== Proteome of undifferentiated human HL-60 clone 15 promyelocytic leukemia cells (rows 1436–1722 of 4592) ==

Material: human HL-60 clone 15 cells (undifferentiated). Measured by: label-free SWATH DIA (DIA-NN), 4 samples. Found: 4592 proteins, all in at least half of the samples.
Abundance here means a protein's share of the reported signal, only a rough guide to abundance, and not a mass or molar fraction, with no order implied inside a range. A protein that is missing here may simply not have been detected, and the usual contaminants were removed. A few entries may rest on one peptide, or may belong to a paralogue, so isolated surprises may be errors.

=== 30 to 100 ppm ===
• ACADVL
• ACSL1
• ACTR1A
• ADGRE5
• AGA
• AGK
• AGTRAP
• AHCYL1/AHCYL2
• ALG5
• AMPD3
• AP1B1
• AP3S1
• ARF6
• ARHGAP4
• ARL2
• ARPC1A
• ASB6
• ASF1A
• ATG3
• ATG7
• ATL3
• ATP5PF
• ATP6V1A
• ATXN2L
• BAX
• BAZ1B
• BCCIP
• BOP1
• BPNT1
• CCDC168
• CDIPT
• CDK11B/CDK11A
• CDK2
• CDK6
• CELF1
• CES1
• CHMP2A
• CHORDC1
• CHRAC1
• CIAO1
• COPE
• COPS2
• COPS3
• COPS5
• CPOX
• CPSF3
• CPSF7
• CSNK2A1
• CSNK2A2
• CSRP1
• CSTF2
• CTSZ
• CUTC
• CXADR
• DDX23
• DDX47
• DDX54
• DEGS1
• DENR
• DERL1
• DHRS4
• DNAJA1
• DNAJA3
• DOCK8
• EBNA1BP2
• EIF2B1
• EIF4G3/EIF4G1
• ELOB
• ELOC
• EMG1
• ENOPH1
• ENSA
• ERLIN1/ERLIN2
• EXOSC2
• FAF2
• FAM136A
• FAM98B
• FCAR
• FIS1
• FLII
• FLOT1
• FLOT2
• FNTA
• FRK
• FTL
• GFUS
• GLB1
• GLIPR2
• GLOD4
• GMDS
• GNL3
• GPD2
• GPX4
• GRWD1
• HCFC1
• HDAC2
• HDHD5
• HDLBP
• HSPBP1
• IDE
• IDH3A
• IDI1
• IGF2R
• IK
• ILK
• ILKAP
• ITGA4
• ITGAL
• JAGN1
• JPT1
• KLC1
• LAMTOR5
• LCP2
• LIG1
• LIG3
• LIMS1
• LPCAT3
• LPXN
• LYN/HCK
• MAPRE2
• MCFD2
• MEPCE
• MFSD1
• MFSD10
• MMS19
• MRE11
• MRPL17
• MRPL19
• NAXE
• NCSTN
• NDRG1
• NDUFA10
• NDUFA7
• NDUFA8
• NDUFB11
• NDUFB5
• NDUFB9
• NDUFS7
• NIPSNAP2
• NIT2
• NMT1
• NOP2
• NUDCD1
• NUDCD2
• NUMA1
• NUP155
• NUP54
• NUP98
• OPA1
• OSBPL8
• OSTF1
• PACSIN2
• PADI4
• PAK1IP1
• PAPSS1
• PBDC1
• PDS5A
• PDS5B
• PEPD
• PFAS
• PGAM5
• PHF6
• PIGK
• PIN1
• PITHD1
• PKN1
• PLG
• PMM2
• PMPCA
• PMVK
• POLE3
• POLR1C
• POLR1D
• PPFIA1
• PPID
• PPIG
• PPIL3
• PPM1G
• PPME1
• PPP1R12A
• PPP5C
• PPP6C
• PQBP1
• PRAM1
• PREP
• PSMB5
• PSMC5
• PSMD4
• PSMD9
• PSTPIP2
• PTDSS1
• PTPN11
• PTPN7
• QPRT
• RAB35
• RAD21
• RAE1
• RAP1A
• RAVER1
• RBM12
• RBM25
• RECQL
• RFC2
• RFC3
• RFT1
• RHEB
• RNASEH2B
• RNMT
• RPRD1B
• RPS27L
• RRAGA
• RRBP1
• RRM2
• RRP1
• RRP12
• RRP9
• RSU1
• SCAMP3
• SCCPDH
• SDE2
• SDF2L1
• SEC23B
• SEC24C
• SEC61A2
• SF3B6
• SH3BP1
• SLC1A4
• SLC25A24
• SLC27A2
• SLC2A13
• SLC35A4
• SMU1
• SNX2/SNX1
• SNX27
• SPCS1
• SRP54
• SRP72
• SRSF5
• STAG2
• STAT1
• STK10
• STK26
• STRBP
• SUCLG2
• SUPT5H
• SWAP70
• SYNE2
• SYVN1
• TBC1D15
• TBCB
• TES
• THOC2
• TIMM10
• TIMM23/TIMM23B
• TIPRL
• TK1
• TKTL2
• TMED3
• TMEM123
• TMEM167A
• TMEM205
• TMEM214
• TMEM30A
• TNPO1
• TNPO3
• TOLLIP
• TP53RK
• TRIM25
• TRMT10C
• TRMT2A
• TSNAX
• TTC1
• TWF1/TWF2
• TWF2
• TYMS
• U2SURP
• UBA5
• UBE2E1
• UFD1
• USP47
• UTRN
• WAS
• WDR12
• WDR36
• WDR5
• WDR82
• XPC